## Stool metabolite changes between week 1 and week 4 after diagnosis of primary C. difficile infection in humans

Stool from people with a first, uncomplicated Clostridioides difficile infection was compared between about four weeks and about one week after diagnosis using untargeted LC-MS metabolomics. By week 4 most patients would have completed standard antibiotic treatment. Gut anaerobes convert primary bile acids such as cholic acid into secondary bile acids such as deoxycholic and lithocholic acid, which can restrain C. difficile growth.

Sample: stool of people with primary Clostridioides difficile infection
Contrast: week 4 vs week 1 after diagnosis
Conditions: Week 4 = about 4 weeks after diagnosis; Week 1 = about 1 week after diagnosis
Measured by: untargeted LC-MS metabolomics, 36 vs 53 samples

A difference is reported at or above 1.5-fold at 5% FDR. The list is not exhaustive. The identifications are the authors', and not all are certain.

Of 913 compounds tested, 121 were higher and 139 lower in “Week 4” than in “Week 1”.

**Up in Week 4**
Lithocholic acid [36x, q=3e-05]
N,N-Dimethylalanine [13x, q=5e-06]
Deoxycholic acid 12-sulfate (tentative) [11x, q=0.002]
N-Methylproline [9.8x, q=1e-05]
Dehydrolithocholic acid [9.4x, q=0.001]
Isoursodeoxycholic acid sulfate [7.7x, q=1e-06]
1-Methyl-5-imidazoleacetic acid [7.5x, q=6e-06]
N,N-Dimethyl-5-aminovaleric acid [7.1x, q=6e-07]
2-Hydroxynervonic acid (tentative) [5.3x, q=4e-06]
Lys-Leu [5.2x, q=0.002]
Cholest-4-en-3-one [4.9x, q=1e-05]
Solanidine [4.7x, q=0.03]
Butyrylputrescine or Isobutyrylputrescine [4.6x, q=0.01]
Glutaminylleucine [4x, q=6e-08]
Tryptamine [3.9x, q=0.02]
Ursodeoxycholic acid [3.9x, q=0.01]
Xanthine [3.8x, q=4e-05]
Asparagine [3.8x, q=0.0002]
2-Hydroxypalmitic acid [3.7x, q=2e-05]
Glycylleucine [3.6x, q=6e-08]
Ursodeoxycholic acid sulfate [3.5x, q=0.01]
5-Aminovaleric acid betaine [3.4x, q=1e-06]
Androstenediol monosulfate [3.3x, q=0.002]
Leucylglycine [3.3x, q=5e-06]
Deoxycytidine [3.3x, q=0.0002]
Octadecanedioic acid [3.2x, q=0.004]
3-Dehydrochenodeoxycholic acid [3.2x, q=0.02]
N-Acetylmuramic acid [3.1x, q=0.0003]
Leucylglutamine (tentative) [3x, q=7e-06]
N2-Acetyllysine [3x, q=2e-05]
Glycyrrhetinic acid [2.9x, q=0.0006]
Alanylleucine [2.8x, q=6e-06]
Guanosine [2.8x, q=0.009]
N-Palmitoyltaurine [2.8x, q=0.02]
Glycerophosphoglycerol [2.8x, q=5e-06]
Thymidine [2.7x, q=0.0005]
Thiamine [2.7x, q=0.01]
Mannose [2.6x, q=0.003]
3-Methyl-2-oxopentanoic acid [2.6x, q=0.001]
Hydroxymethylpyrimidine [2.5x, q=0.002]
4-Methyl-2-oxopentanoic acid [2.5x, q=0.001]
Valylleucine [2.5x, q=6e-05]
5'-Methylthioadenosine [2.5x, q=0.001]
2-Hydroxystearic acid [2.5x, q=1e-05]
3-Methylglutaric acid or 2-Methylglutaric acid [2.5x, q=0.001]
Piperine [2.5x, q=0.02]
3-Aminoisobutyric acid [2.4x, q=0.02]
2-Oxindole-3-acetic acid [2.4x, q=0.01]
Deoxyinosine [2.4x, q=0.007]
Urocanic acid [2.3x, q=0.0006]
2-Piperidinone [2.3x, q=0.04]
4-Ureidobutyric acid [2.3x, q=0.002]
Butyric acid or Isobutyric acid [2.2x, q=0.01]
Inosine [2.2x, q=0.004]
N-Acetylglucosamine or N-Acetylgalactosamine [2.2x, q=0.0001]
N-Acetyl-beta-glucosaminylamine [2.2x, q=2e-05]
Glycerol [2.2x, q=0.0006]
Pregnenediol sulfate (tentative) [2.2x, q=0.01]
Glycylvaline [2.2x, q=6e-06]
Uridine [2.2x, q=0.0004]
Threonylphenylalanine [2.2x, q=0.0002]
Undecanedioic acid [2.2x, q=0.0003]
Cytidine [2.2x, q=0.004]
Glutamine [2.2x, q=0.0005]
Isoleucylglycine [2.2x, q=6e-06]
Sedoheptulose [2.2x, q=0.0004]
2'-Deoxyuridine [2.2x, q=0.005]
Leucylalanine [2.2x, q=0.006]
Phe-Ala [2.1x, q=0.0002]
Lysine [2.1x, q=3e-05]
Glutaric acid [2.1x, q=0.02]
Glycylisoleucine [2.1x, q=3e-05]
Guanine [2.1x, q=0.01]
4-Methylthio-2-oxobutanoic acid [2.1x, q=0.01]
gamma-Tocotrienol [2.1x, q=0.0002]
Nicotinic acid [2.1x, q=3e-05]
Oxindole [2.1x, q=0.02]
NAE 22:0 (tentative) [2x, q=0.0006]
Hypoxanthine [2x, q=0.0006]
Cer 18:1;O2/16:0;OH [2x, q=0.02]
Cer 18:0;O3/16:0 [2x, q=0.008]
Lignoceroyl ethanolamide (tentative) [2x, q=0.001]
2-Hydroxyarachidic acid (tentative) [2x, q=0.01]
N-Acetylglutamic acid [1.9x, q=0.007]
Dodecanedioic acid [1.9x, q=0.0004]
Phe-Gly [1.9x, q=0.002]
Fucose [1.9x, q=0.001]
Sulfate (tentative) [1.9x, q=0.03]
Formiminoglutamic acid [1.9x, q=0.03]
12,13-DiHOME [1.9x, q=0.02]
Citrulline [1.9x, q=0.0009]
N-Acetyl-beta-alanine [1.9x, q=0.01]
Methionine sulfoxide [1.8x, q=0.004]
Sebacic acid [1.8x, q=0.01]
N-Acetylarginine [1.8x, q=0.001]
Phenylacetic acid [1.8x, q=0.003]
N-alpha-Acetylornithine [1.8x, q=0.05]
10-Hydroxystearic acid [1.8x, q=0.02]
beta-Guanidinopropionic acid [1.7x, q=0.01]
4-Hydroxyphenylpyruvic acid [1.7x, q=0.04]
Pyridoxamine [1.7x, q=0.0004]
3-Dehydrodeoxycholic acid [1.7x, q=0.03]
Threonine [1.7x, q=0.0006]
Azelaic acid [1.7x, q=0.006]
N-Acetylmethionine sulfoxide [1.7x, q=0.004]
Serine [1.7x, q=0.0003]
Malic acid [1.7x, q=0.04]
alpha-Tocotrienol [1.6x, q=0.04]
Oleic acid or Vaccenic acid [1.6x, q=0.03]
Glutamic acid [1.6x, q=0.02]
Spermidine [1.6x, q=0.01]
FA 12:1;DC (tentative) [1.6x, q=0.03]
Ethylmalonic acid [1.6x, q=0.03]
Glycerol 3-phosphate [1.6x, q=0.006]
Pyridoxal [1.6x, q=0.01]
2-Hydroxydecanoic acid [1.5x, q=0.01]
Uracil [1.5x, q=0.007]
Arachidoyl ethanolamide (tentative) [1.5x, q=0.01]
Pipecolic acid [1.5x, q=0.02]
PC 18:2/18:2 [1.5x, q=0.01]
Methionine [1.5x, q=0.002]

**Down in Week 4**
Glycochenodeoxycholic acid 3-sulfate [14x, q=0.002]
Imidazolelactic acid [14x, q=4e-07]
Glycocholenic acid sulfate (tentative) [12x, q=2e-05]
Glycocholic acid [12x, q=8e-06]
Prolylhydroxyproline [11x, q=0.003]
Ribulonic acid or Xylulonic acid or Lyxonic acid (tentative) [11x, q=2e-11]
Pentonic acid (tentative) [9.9x, q=4e-08]
Cholic acid [9.7x, q=1e-05]
Guanidoacetic acid [9.6x, q=2e-07]
Betaine [9x, q=1e-08]
2-O-Methylascorbic acid [8.9x, q=0.0001]
chiro-Inositol [8.7x, q=5e-05]
Ferulylglycine [8.4x, q=0.02]
Ribonic acid [8.3x, q=2e-11]
Taurochenodeoxycholic acid 3-sulfate [8x, q=0.03]
N6,N6,N6-Trimethyllysine [7.3x, q=1e-06]
Pyroglutamine (tentative) [6.6x, q=4e-05]
7-Ketodeoxycholic acid [5.7x, q=0.004]
2-Hydroxy-3-methylvaleric acid [5.5x, q=8e-06]
Luteolin [5.4x, q=6e-05]
2,3-Dihydroxy-2-methylbutyric acid [5.4x, q=6e-06]
Phenyllactic acid [5.1x, q=5e-06]
Gluconic acid [5.1x, q=7e-06]
2-Hydroxyisocaproic acid [5x, q=2e-05]
Erythritol [5x, q=0.001]
Cadaverine [5x, q=0.0003]
Phenylacetylglutamine [4.9x, q=0.009]
Nicotianamine [4.9x, q=0.0001]
Vanillactic acid [4.9x, q=7e-06]
Mevalonic acid [4.9x, q=4e-07]
Gulonic acid (tentative) [4.8x, q=6e-06]
Taurocholic acid [4.8x, q=0.007]
1-Methylhistidine [4.7x, q=0.002]
Glycolithocholic acid sulfate (tentative) [4.7x, q=0.0006]
DHA [4.6x, q=0.0001]
S-Carboxyethylcysteine [4.6x, q=5e-06]
4-Hydroxyhippuric acid [4.5x, q=0.02]
Soyasaponin I [4.5x, q=0.005]
1-Methyladenine [4.3x, q=6e-06]
Hercynine (tentative) [4.3x, q=0.03]
Putrescine [4.3x, q=0.0002]
Apigenin [4.3x, q=0.0003]
Propionylglycine [4.3x, q=0.0002]
Dihydroferulic acid [4.3x, q=0.0002]
2,4,6-Trihydroxybenzoic acid [4.3x, q=2e-05]
Indolelactic acid [4.2x, q=4e-05]
N-Acetylglycine [4.2x, q=1e-06]
Phenol sulfate [4.1x, q=0.03]
Hydroxytrimethyllysine (tentative) [4.1x, q=1e-06]
2-Hydroxyisovaleric acid [4.1x, q=2e-05]
Mevalonolactone [4.1x, q=6e-05]
Galactonic acid [4.1x, q=0.0002]
3-S-Cysteinyl-2-methylpropanoic acid (tentative) [4x, q=0.02]
Arabonic acid or Xylonic acid [3.9x, q=3e-06]
7,12-Diketolithocholic acid [3.9x, q=0.01]
Hesperetin [3.8x, q=0.02]
3-Hydroxystachydrine (tentative) [3.8x, q=0.04]
Sucrose [3.8x, q=0.0003]
Hydroxyproline [3.8x, q=2e-05]
Glycochenodeoxycholic acid [3.7x, q=0.005]
3-Hydroxy-3-methylglutaric acid [3.7x, q=2e-05]
4-Hydroxyphenyllactic acid [3.7x, q=0.0005]
12-Dehydrocholic acid [3.7x, q=0.02]
Naringenin [3.7x, q=0.004]
Glycoursodeoxycholic acid sulfate [3.6x, q=0.03]
Pyrraline [3.6x, q=6e-06]
LPI 18:0 [3.5x, q=0.0002]
Orotidine [3.5x, q=0.03]
2-Methylserine [3.4x, q=7e-06]
Diosmetin [3.4x, q=0.009]
Histamine [3.3x, q=0.003]
Carnosine [3.2x, q=0.001]
Glucuronic acid [3.2x, q=2e-05]
Ribitol [3.2x, q=0.0008]
1-Carboxyethylvaline [3.2x, q=8e-05]
EPA [3.1x, q=0.0005]
Arachidonic acid [3x, q=0.0004]
Bilirubin [2.9x, q=0.002]
Fructosyllysine [2.9x, q=0.0002]
Argininic acid (tentative) [2.9x, q=0.001]
Pheophorbide A [2.8x, q=0.01]
Chrysoeriol [2.7x, q=0.02]
3-Hydroxytetradecanoic acid [2.7x, q=0.0007]
5-Hydroxylysine [2.7x, q=0.01]
gamma-Glutamylisoleucine (tentative) [2.7x, q=0.01]
Eriodictyol [2.6x, q=0.01]
Dihydrouracil [2.6x, q=0.02]
CAR 8:0;DC [2.6x, q=0.001]
MGDG 18:3/18:3 (tentative) [2.6x, q=0.02]
N-Acetylisoleucine [2.6x, q=0.004]
C-Glycosyltryptophan [2.6x, q=0.007]
Biopterin [2.5x, q=0.0004]
3-Hydroxyisovalerylcarnitine [2.5x, q=0.006]
CAR 6:0;DC [2.4x, q=0.001]
Pantoic acid [2.4x, q=0.005]
LPC 18:0 [2.4x, q=0.004]
3-Methylhistidine [2.4x, q=0.02]
N-Acetylcadaverine [2.3x, q=0.03]
Arabitol or Xylitol [2.3x, q=0.02]
gamma-Glutamylhistidine [2.3x, q=0.002]
gamma-Glutamylglycine [2.3x, q=0.005]
Linoleoyl ethanolamide [2.3x, q=0.01]
Pyroglutamic acid [2.3x, q=0.02]
Dehydrophytosphingosine (tentative) [2.2x, q=0.0002]
gamma-Glutamylvaline [2.2x, q=0.004]
Syringaldehyde [2.2x, q=0.01]
N-Palmitoylglycine [2.1x, q=0.01]
Lactic acid [2x, q=0.03]
N6-Formyllysine [2x, q=0.0008]
Biliverdin [2x, q=0.001]
7-Methylxanthine [2x, q=0.04]
3-Hydroxytridecanoic acid [2x, q=0.0004]
Phytosphingosine [2x, q=0.0002]
Vanillic acid [2x, q=0.003]
Lactobacillic acid [1.9x, q=0.03]
Nicotinamide [1.9x, q=0.002]
o-Tyrosine [1.9x, q=0.005]
2-Hydroxyglutaric acid [1.9x, q=0.03]
gamma-Glutamylcysteine [1.9x, q=0.003]
FA 17:1 [1.9x, q=0.01]
Linolenoyl ethanolamide [1.9x, q=0.008]
N-Acetylvaline [1.9x, q=0.03]
Maltose [1.8x, q=0.05]
N-Oleoylserine [1.8x, q=0.04]
N-Linoleoylglycine [1.8x, q=0.03]
Glycine [1.8x, q=0.0007]
S-Methylcysteine [1.8x, q=0.004]
Mannonic acid (tentative) [1.8x, q=0.002]
2-Keto-3-deoxygluconic acid [1.8x, q=0.02]
N-Acetylphenylalanine [1.8x, q=0.03]
SM 34:1;O2 [1.7x, q=0.04]
Prolylglycine [1.7x, q=0.04]
2-Hydroxybutyric acid or 2-Hydroxyisobutyric acid [1.7x, q=0.02]
Kynurenine [1.7x, q=0.005]
N-delta-Acetylornithine [1.6x, q=0.04]
Pimeloylcarnitine or 3-Methyladipoylcarnitine [1.6x, q=0.02]
Propionylglutamine [1.6x, q=0.04]
Cysteine [1.6x, q=0.0004]
Cysteinylglycine [1.6x, q=0.005]

Lithocholic acid rises about 36-fold, and dehydrolithocholic acid and a deoxycholic acid sulfate also increase. Meanwhile cholic acid and glycine- and taurine-conjugated primary bile acids drop roughly 8- to 14-fold, a shift that points to recovery of bacterial bile acid transformation. The comparison involves repeated samples from patients with differing diets and treatments.